Title: Protein kinase (TCDM_05440) in Trypanosoma cruzi

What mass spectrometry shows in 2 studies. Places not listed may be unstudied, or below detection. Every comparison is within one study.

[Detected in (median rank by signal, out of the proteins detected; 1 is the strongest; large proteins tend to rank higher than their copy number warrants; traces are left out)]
cultured cells (Trypanosoma cruzi with Rattus norvegicus); rank 1200 of 3100 (1 study)
cultured cells; rank 1300 of 3400 (2 studies, 1000 to 1500)

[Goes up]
Trypanosoma cruzi Sylvio X10 amastigotes purified from infected H9-C2 cardiomyocyte cultures vs Trypanosoma cruzi Sylvio X10 epimastigotes from axenic culture | amastigotes vs epimastigotes | 1.5-fold (n=4)

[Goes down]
Trypanosoma cruzi Sylvio X10 metacyclic trypomastigotes purified from culture vs Trypanosoma cruzi Sylvio X10 epimastigotes from axenic culture | metacyclic trypomastigotes vs epimastigotes | 1.5-fold (n=4)